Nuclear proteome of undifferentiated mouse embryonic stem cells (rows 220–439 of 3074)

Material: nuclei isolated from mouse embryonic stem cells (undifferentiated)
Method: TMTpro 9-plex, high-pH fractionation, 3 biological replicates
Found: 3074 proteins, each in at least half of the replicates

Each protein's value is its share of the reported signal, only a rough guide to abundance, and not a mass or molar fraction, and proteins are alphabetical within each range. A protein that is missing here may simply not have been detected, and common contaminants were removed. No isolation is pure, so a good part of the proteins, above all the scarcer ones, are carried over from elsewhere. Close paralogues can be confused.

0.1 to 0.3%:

| gene name | protein id | name | usual location |
| --- | --- | --- | --- |
| Api5 | O35841 | Apoptosis inhibitor 5 | nucleus and cytoplasm |
| Ddx39b | Q9Z1N5 | Spliceosome RNA helicase Ddx39b | nucleus and cytoplasm |
| H3c2 | P84228 | Histone H3.2 | nucleus and chromosome |
| Hells | Q60848 | Lymphocyte-specific helicase | nucleus |
| Ik | Q9Z1M8 | Protein Red | nucleus and nucleoplasm |
| Jmjd1c | G3UZM1 | Probable JmjC domain-containing histone demethylation protein 2C |  |
| Lmna | P48678 | Prelamin-A/C | nucleus and nucleoplasm |
| Nol10 | Q5RJG1 | Nucleolar protein 10 | nucleus and nucleolus |
| Sf3a1 | Q8K4Z5 | Splicing factor 3A subunit 1 | nucleus |
| Trim24 | Q64127 | Transcription intermediary factor 1-alpha | nucleus and cytoplasm |
| Tubb5 | P99024 | Tubulin beta-5 chain | cytoplasm and cytoskeleton |
| Urb1 | E9PU96 | Nucleolar pre-ribosomal-associated protein 1 |  |

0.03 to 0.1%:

| gene name | protein id | description | usual location |
| --- | --- | --- | --- |
| Aatf | Q9JKX4 | Protein AATF | nucleus and nucleolus |
| Actl6a | Q9Z2N8 | Actin-like protein 6A | nucleus |
| Actn1 | A1BN54 | Alpha actinin 1a |  |
| Alyref | O08583 | THO complex subunit 4 | nucleus and cytoplasm |
| Anln | Q8K298 | Anillin | nucleus and cytoplasm |
| Apex1 | F6QA74 | DNA-(apurinic or apyrimidinic site) endonuclease |  |
| Atp5f1b | P56480 | ATP synthase F(1) complex catalytic subunit beta, mitochondrial | mitochondrion |
| Bms1 | Q6PGF5 | BMS1 homolog, ribosome assembly protein (Yeast) |  |
| Bod1l | E9Q6J5 | Biorientation of chromosomes in cell division protein 1-like 1 | chromosome |
| Cbx3 | Q9DCC5 | Cbx3 protein |  |
| Cbx5 | Q61686 | Chromobox protein homolog 5 | nucleus and chromosome |
| Cct3 | P80318 | T-complex protein 1 subunit gamma | cytoplasm |
| Cebpz | P53569 | CCAAT/enhancer-binding protein zeta | nucleus |
| Cecr2 | E9Q2Z1 | Chromatin remodeling regulator CECR2 | nucleus |
| Celf1 | P28659 | CUGBP Elav-like family member 1 | nucleus and cytoplasm |
| Cenpf | E9Q3P4 | Centromere protein F |  |
| Cgn | E9QMC1 | Cingulin |  |
| Chchd3 | Q9D9P1 | MICOS complex subunit Mic19 |  |
| Chd7 | A2AJK6 | Chromodomain-helicase-DNA-binding protein 7 | nucleus |
| Cherp | G5E8I8 | Calcium homeostasis endoplasmic reticulum protein |  |
| Ckap2 | Q3V1H1 | Cytoskeleton-associated protein 2 | cytoplasm and cytoskeleton |
| Ckap5 | A2AGT5 | Cytoskeleton-associated protein 5 | cytoplasm and cytoskeleton |
| Cpsf6 | Q6NVF9 | Cleavage and polyadenylation specificity factor subunit 6 | nucleus and nucleoplasm |
| Csrp2 | P97314 | Cysteine and glycine-rich protein 2 | nucleus |
| Ctcf | Q61164 | Transcriptional repressor CTCF | nucleus and nucleoplasm |
| Dbn1 | Q9QXS6 | Drebrin | cytoplasm and cell projection |
| Ddb1 | Q3U1J4 | DNA damage-binding protein 1 | cytoplasm and nucleus |
| Ddx10 | Q80Y44 | Probable ATP-dependent RNA helicase DDX10 | cytoplasm and nucleus |
| Ddx17 | Q501J6 | Probable ATP-dependent RNA helicase DDX17 | nucleus and nucleolus |
| Ddx24 | F8WJA0 | RNA helicase |  |
| Ddx3x | Q62167 | ATP-dependent RNA helicase DDX3X | cell membrane and nucleus |
| Ddx52 | Q8K301 | Probable ATP-dependent RNA helicase DDX52 | nucleus and nucleolus |
| Dhx15 | O35286 | ATP-dependent RNA helicase DHX15 | nucleus and nucleolus |
| Dis3 | Q9CSH3 | Exosome complex exonuclease RRP44 | cytoplasm and nucleus |
| Dnaja2 | Q9QYJ0 | DnaJ homolog subfamily A member 2 | membrane |
| Dnmt3a | O88508 | DNA (cytosine-5)-methyltransferase 3A | nucleus and chromosome |
| Dnmt3b | Q3KR45 | DNA (cytosine-5-)-methyltransferase |  |
| Dppa4 | Q8CCG4 | Developmental pluripotency-associated protein 4 | nucleus |
| Dst | S4R1P5 | Dystonin |  |
| Eef1g | Q9D8N0 | Elongation factor 1-gamma |  |
| Eef2 | P58252 | Elongation factor 2 | cytoplasm and nucleus |
| Ehmt1 | A0A0H2UH19 | Histone-lysine N-methyltransferase EHMT1 |  |
| Eif5a | P63242 | Eukaryotic translation initiation factor 5A-1 | cytoplasm and nucleus |
| Ep400 | Q8CHI8 | E1A-binding protein p400 | nucleus |
| Erh | G3UW85 | Enhancer of rudimentary homolog |  |
| Esrrb | G5E8P8 | Steroid hormone receptor ERR2 |  |
| Ezh2 | Q61188 | Histone-lysine N-methyltransferase EZH2 | nucleus and chromosome |
| Ezr | P26040 | Ezrin | apical cell membrane and cell projection |
| Farsb | Q9WUA2 | Phenylalanine--tRNA ligase beta subunit | cytoplasm |
| Fsaf1 | Q8CIL4 | 40S small subunit processome assembly factor 1 | chromosome and nucleus |
| Glyr1 | D3YYT1 | Glyoxylate reductase 1 homolog |  |
| Gnl2 | Q99LH1 | Nucleolar GTP-binding protein 2 | nucleus and nucleolus |
| Gnl3 | Q8CI11 | Guanine nucleotide-binding protein-like 3 | nucleus and nucleolus |
| Gtf3c1 | Q8K284 | General transcription factor 3C polypeptide 1 | nucleus |
| Gtpbp4 | Q99ME9 | GTP-binding protein 4 | nucleus and nucleolus |
| H1-1 | P43275 | Histone H1.1 | nucleus and chromosome |
| Hmgb1 | P63158 | High mobility group protein B1 | nucleus and cytoplasm |
| Hmgn1 | P18608 | Non-histone chromosomal protein HMG-14 | nucleus and cytoplasm |
| Hnrnpr | Q8VHM5 | Heterogeneous nuclear ribonucleoprotein R |  |
| Kdm5b | Q80Y84 | Lysine-specific demethylase 5B | nucleus |
| Khdrbs1 | Q60749 | KH domain-containing, RNA-binding, signal transduction-associated protein 1 | nucleus and cytoplasm |
| Kif2c | Q922S8 | Kinesin-like protein KIF2C | cytoplasm and cytoskeleton |
| Kifc1 | Q9QWT9 | Kinesin-like protein KIFC1 | nucleus and cytoplasm |
| Krt18 | P05784 | Keratin, type I cytoskeletal 18 | nucleus and cytoplasm |
| Krt8 | P11679 | Keratin, type II cytoskeletal 8 | cytoplasm and nucleus |
| Lire1 | P11260 | LINE-1 retrotransposable element ORF1 protein | nucleus and nucleolus |
| Lyar | Q08288 | Cell growth-regulating nucleolar protein | nucleus and nucleolus |
| Macf1 | F7ACR9 | Microtubule-actin cross-linking factor 1 |  |
| Macroh2a1 | Q9QZQ8 | Core histone macro-H2A.1 | nucleus and chromosome |
| Macroh2a2 | Q8CCK0 | Core histone macro-H2A.2 | nucleus and chromosome |
| Mad1l1 | Q9WTX8 | Mitotic spindle assembly checkpoint protein MAD1 | nucleus and chromosome |
| Magohb | Q9CQL1 | Protein mago nashi homolog 2 | nucleus |
| Mcm2 | P97310 | DNA replication licensing factor MCM2 | nucleus and chromosome |
| Mcm4 | P49717 | DNA replication licensing factor MCM4 | nucleus and chromosome |
| Mcm6 | P97311 | DNA replication licensing factor MCM6 | nucleus and chromosome |
| Mfap1b | C0HKD9 | Microfibrillar-associated protein 1B | nucleus |
| Morc3 | F7BJB9 | MORC family CW-type zinc finger protein 3 | nucleus and nucleoplasm |
| Mphosph8 | Q3TYA6 | M-phase phosphoprotein 8 | nucleus and chromosome |
| Mprip | Q5SWZ5 | Myosin phosphatase Rho-interacting protein |  |
| Mrto4 | Q9D0I8 | mRNA turnover protein 4 homolog | nucleus and nucleolus |
| Msh2 | P43247 | DNA mismatch repair protein Msh2 | nucleus and chromosome |
| Msh6 | P54276 | DNA mismatch repair protein Msh6 | nucleus and chromosome |
| Mta1 | E9PX23 | Metastasis-associated protein MTA1 |  |
| Mta2 | Q9R190 | Metastasis-associated protein MTA2 | nucleus |
| Mta3 | Q3UII8 | Metastasis-associated protein MTA3 |  |
| Myh10 | Q3UH59 | Myosin-10 |  |
| Myl12b | Q3THE2 | Myosin regulatory light chain 12B |  |
| Nat10 | Q8K224 | RNA cytidine acetyltransferase | nucleus and nucleolus |
| Ncbp1 | Q3UYV9 | Nuclear cap-binding protein subunit 1 | nucleus and cytoplasm |
| Ndc1 | Q8VCB1 | Nucleoporin NDC1 | nucleus and nuclear pore complex |
| Nfyb | P63139 | Nuclear transcription factor Y subunit beta | nucleus |
| Nhp2 | Q9CRB2 | H/ACA ribonucleoprotein complex subunit 2 | nucleus and nucleolus |
| Nipbl | Q6KCD5 | Nipped-B-like protein | nucleus and chromosome |
| Noc2l | J3QK52 | Nucleolar complex protein 2 homolog |  |
| Noc3l | Q8VI84 | Nucleolar complex protein 3 homolog | nucleus and nucleolus |
| Nop10 | Q9CQS2 | H/ACA ribonucleoprotein complex subunit 3 | nucleus and nucleolus |
| Nup107 | Q8BH74 | Nuclear pore complex protein Nup107 | nucleus and nuclear pore complex |
| Nup133 | Q8R0G9 | Nuclear pore complex protein Nup133 | nucleus and nuclear pore complex |
| Nup205 | B9EJ54 | Nucleoporin 205 |  |
| Nup93 | Q8BJ71 | Nuclear pore complex protein Nup93 | nucleus and nuclear pore complex |
| Pa2g4 | P50580 | Proliferation-associated protein 2G4 | cytoplasm and nucleus |
| Pacsin2 | Q9WVE8 | Protein kinase C and casein kinase substrate in neurons protein 2 | cytoplasm and cytoskeleton |
| Pds5b | Q4VA53 | Sister chromatid cohesion protein PDS5 homolog B | nucleus |
| Pelp1 | Q9DBD5 | Proline-, glutamic acid- and leucine-rich protein 1 | nucleus and nucleolus |
| Pes1 | Q9EQ61 | Pescadillo homolog | nucleus and nucleolus |
| Phf5a | P83870 | PHD finger-like domain-containing protein 5A | nucleus |
| Pias4 | Q9JM05 | E3 SUMO-protein ligase PIAS4 | nucleus and pml body |
| Pogz | Q0VGT3 | Pogo transposable element with ZNF domain |  |
| Poldip3 | Q8BG81 | Polymerase delta-interacting protein 3 | nucleus and cytoplasm |
| Polr1e | Q8K202 | DNA-directed RNA polymerase I subunit RPA49 | nucleus and nucleolus |
| Polr2a | A0A0R4J0V5 | DNA-directed RNA polymerase subunit |  |
| Ppp1ca | P62137 | Serine/threonine-protein phosphatase PP1-alpha catalytic subunit | cytoplasm and nucleus |
| Ppp1r12a | Q9DBR7 | Protein phosphatase 1 regulatory subunit 12A | cytoplasm and cytoskeleton |
| Prc1 | G3UWQ7 | Protein regulator of cytokinesis 1 |  |
| Prpf19 | Q99KP6 | Pre-mRNA-processing factor 19 | nucleus and nucleoplasm |
| Prpf6 | Q91YR7 | Pre-mRNA-processing factor 6 | nucleus and nucleoplasm |
| Rai14 | Q9EP71 | Ankycorbin | cytoplasm and cytoskeleton |
| Rbm10 | Q99KG3 | RNA-binding protein 10 | nucleus |
| Rbm14 | Q8C2Q3 | RNA-binding protein 14 | nucleus and nucleolus |
| Rbm15 | Q0VBL3 | RNA-binding protein 15 | nucleus and nucleoplasm |
| Rbm19 | Q8R3C6 | Probable RNA-binding protein 19 | nucleus and nucleolus |
| Rbm26 | Q6NZN0 | RNA-binding protein 26 |  |
| Rbm28 | Q8CGC6 | RNA-binding protein 28 | nucleus and nucleolus |
| Rbm34 | Q8C5L7 | RNA-binding protein 34 | nucleus and nucleolus |
| Rbmxl2 | Q9DAE2 | RNA-binding motif protein, X-linked-like 2 |  |
| Rfc2 | Q9WUK4 | Replication factor C subunit 2 | nucleus |
| Rnf2 | Q9CQJ4 | E3 ubiquitin-protein ligase RING2 | nucleus and cytoplasm |
| Rnps1 | Q99M28 | RNA-binding protein with serine-rich domain 1 | nucleus and cytoplasm |
| Rpl10a | Q5XJF6 | Ribosomal protein |  |
| Rpl12 | P35979 | Large ribosomal subunit protein uL11 | cytoplasm |
| Rpl17 | Q9CPR4 | Large ribosomal subunit protein uL22 | cytoplasm |
| Rpl26 | P61255 | Large ribosomal subunit protein uL24 | cytoplasm |
| Rpl27 | P61358 | Large ribosomal subunit protein eL27 | cytoplasm and cytosol |
| Rpl31 | P62900 | Large ribosomal subunit protein eL31 | cytoplasm |
| Rpl5 | P47962 | Large ribosomal subunit protein uL18 | cytoplasm and nucleus |
| Rpl6 | P47911 | Large ribosomal subunit protein eL6 | cytoplasm and cytosol |
| Rpl7a | P12970 | Large ribosomal subunit protein eL8 | cytoplasm |
| Rpl8 | P62918 | Large ribosomal subunit protein uL2 | cytoplasm |
| Rplp2 | P99027 | Large ribosomal subunit protein P2 |  |
| Rprd2 | Q6NXI6 | Regulation of nuclear pre-mRNA domain-containing protein 2 |  |
| Rps14 | P62264 | Small ribosomal subunit protein uS11 | cytoplasm and nucleus |
| Rps19 | Q9CZX8 | Small ribosomal subunit protein eS19 | cytoplasm and nucleus |
| Rps20 | P60867 | Small ribosomal subunit protein uS10 | cytoplasm |
| Rps25 | A0A1L1SQA8 | 40S ribosomal protein S25 |  |
| Rps27 | Q6ZWU9 | Small ribosomal subunit protein eS27 | cytoplasm and nucleus |
| Rps27a | P62983 | Ubiquitin-ribosomal protein eS31 fusion protein | cytoplasm and nucleus |
| Rps28 | G3UYV7 | 40S ribosomal protein S28 |  |
| Rps7 | P62082 | Small ribosomal subunit protein eS7 | cytoplasm and cytoskeleton |
| Rrp12 | Q6P5B0 | RRP12-like protein | nucleus and nucleolus |
| Rrp15 | Q9CYX7 | RRP15-like protein |  |
| Rrp1b | Q91YK2 | Ribosomal RNA processing protein 1 homolog B | nucleus and nucleolus |
| Rsf1 | E9PWW9 | Remodeling and spacing factor 1 |  |
| Safb2 | Q80YR5 | Scaffold attachment factor B2 | cytoplasm and nucleus |
| Sap18 | E9Q317 | 18 kDa Sin3-associated polypeptide |  |
| Serbp1 | Q9CY58 | SERPINE1 mRNA-binding protein 1 | cytoplasm and nucleus |
| Sf1 | D3YZC9 | Splicing factor 1 |  |
| Sf3a3 | Q9D554 | Splicing factor 3A subunit 3 | nucleus |
| Sin3a | Q60520 | Paired amphipathic helix protein Sin3a | nucleus and nucleolus |
| Skp1 | Q9WTX5 | S-phase kinase-associated protein 1 |  |
| Smarcad1 | Q04692 | SWI/SNF-related matrix-associated actin-dependent regulator of chromatin subfamily A containing DEAD/H box 1 | nucleus and chromosome |
| Smarcb1 | Q9Z0H3 | SWI/SNF-related matrix-associated actin-dependent regulator of chromatin subfamily B member 1 | nucleus |
| Smarcd1 | Q61466 | SWI/SNF-related matrix-associated actin-dependent regulator of chromatin subfamily D member 1 | nucleus |
| Smarce1 | O54941 | SWI/SNF-related matrix-associated actin-dependent regulator of chromatin subfamily E member 1 | nucleus |
| Smc2 | Q8CG48 | Structural maintenance of chromosomes protein 2 | nucleus and cytoplasm |
| Smchd1 | Q6P5D8 | Structural maintenance of chromosomes flexible hinge domain-containing protein 1 | chromosome |
| Snrpa | Q62189 | U1 small nuclear ribonucleoprotein A | nucleus |
| Snrpa1 | P57784 | U2 small nuclear ribonucleoprotein A' | nucleus |
| Snw1 | A0A0B4J1E2 | SNW domain-containing protein 1 |  |
| Srfbp1 | Q9CZ91 | Serum response factor-binding protein 1 | cytoplasm and perinuclear region |
| Srrt | Q99MR6 | Serrate RNA effector molecule homolog | nucleus and nucleoplasm |
| Srsf6 | Q3TWW8 | Serine/arginine-rich splicing factor 6 | nucleus |
| Srsf9 | Q9D0B0 | Serine/arginine-rich splicing factor 9 | nucleus |
| Supt5h | O55201 | Transcription elongation factor SPT5 | nucleus |
| Taf15 | Q8BQ46 | TAF15 RNA polymerase II, TATA box binding protein (TBP)-associated factor |  |
| Tasor | Q69ZR9 | Protein TASOR | nucleus and chromosome |
| Tbl3 | Q8C4J7 | Transducin beta-like protein 3 | nucleus and nucleolus |
| Tcp1 | P11983 | T-complex protein 1 subunit alpha | cytoplasm and cytosol |
| Terf1 | P70371 | Telomeric repeat-binding factor 1 | nucleus and chromosome |
| Tfip11 | Q9ERA6 | Tuftelin-interacting protein 11 | cytoplasm and nucleus |
| Thoc1 | Q8R3N6 | THO complex subunit 1 | nucleus and nucleoplasm |
| Thoc2 | B1AZI6 | THO complex subunit 2 | nucleus and cytoplasm |
| Tjp1 | B9EHJ3 | Tight junction protein ZO-1 |  |
| Tjp2 | A0A3B2WBH9 | Tight junction protein ZO-2 |  |
| Tp53bp1 | P70399 | TP53-binding protein 1 | nucleus and chromosome |
| Tpm3 | E9Q5J9 | Tropomyosin alpha-3 chain |  |
| Trip12 | A0A087WNZ7 | E3 ubiquitin-protein ligase TRIP12 |  |
| U2af1 | G3UW94 | Splicing factor U2AF 35 kDa subunit |  |
| U2surp | Q6NV83 | U2 snRNP-associated SURP motif-containing protein | nucleus |
| Utp15 | Q8C7V3 | U3 small nucleolar RNA-associated protein 15 homolog | nucleus and nucleolus |
| Utp20 | Q5XG71 | Small subunit processome component 20 homolog | nucleus and nucleolus |
| Utp4 | Q8R2N2 | U3 small nucleolar RNA-associated protein 4 homolog | nucleus and nucleolus |
| Vcp | Q01853 | Transitional endoplasmic reticulum ATPase | cytoplasm and cytosol |
| Vrk1 | A0A1Y7VMH3 | Serine/threonine-protein kinase VRK1 |  |
| Wbp11 | Q923D5 | WW domain-binding protein 11 | nucleus and cytoplasm |
| Wdr12 | Q9JJA4 | Ribosome biogenesis protein WDR12 | nucleus and nucleolus |
| Wdr43 | Q6ZQL4 | WD repeat-containing protein 43 | nucleus and nucleolus |
| Wdr46 | Q9Z0H1 | WD repeat-containing protein 46 | nucleus and nucleolus |
| Wdr5 | P61965 | WD repeat-containing protein 5 | nucleus |
| Xpo1 | Q6P5F9 | Exportin-1 | cytoplasm and nucleus |
| Ylpm1 | D3YWX2 | YLP motif-containing protein 1 |  |
| Zc3h11a | Q6NZF1 | Zinc finger CCCH domain-containing protein 11A | nucleus |
| Zc3h18 | G3X8T2 | Zinc finger CCCH domain-containing protein 18 |  |
| Zdbf2 | Q5SS00 | DBF4-type zinc finger-containing protein 2 homolog |  |
| Zfp62 | J3JS23 | Zinc finger protein 62 |  |
| Zmym2 | Q9CU65 | Zinc finger MYM-type protein 2 | nucleus |
| Zmynd8 | Q3U1M7 | Zinc finger, MYND-type-containing 8 |  |
| Znf296 | E9Q6W4 | Zinc finger protein 296 | nucleus |
| Znf638 | Q61464 | Zinc finger protein 638 | nucleus |